Title: GstT2 (Glutathione S transferase T2), Drosophila melanogaster

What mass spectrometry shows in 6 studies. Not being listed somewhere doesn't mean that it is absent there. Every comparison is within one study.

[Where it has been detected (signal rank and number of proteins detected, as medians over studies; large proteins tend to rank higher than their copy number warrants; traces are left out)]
S2R+ cells: #760 of 4200 (1 study)
head: #1900 of 5100 (2 studies, 740 to 3100)
testis: #3800 of 5700 (1 study)

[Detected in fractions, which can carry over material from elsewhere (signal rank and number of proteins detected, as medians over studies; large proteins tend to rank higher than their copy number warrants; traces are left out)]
L2-4 cells, soluble nuclear extract: #630 of 3800 (1 study)
L2-4 cells, membranes: #1000 of 3900 (1 study)

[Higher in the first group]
dissected guts of adult male Drosophila melanogaster | P. entomophila infection (6 h) vs uninfected | 1.5-fold (n=5)
dissected guts of adult female Drosophila melanogaster | P. entomophila infection (16 h) vs uninfected | 1.9-fold (n=5)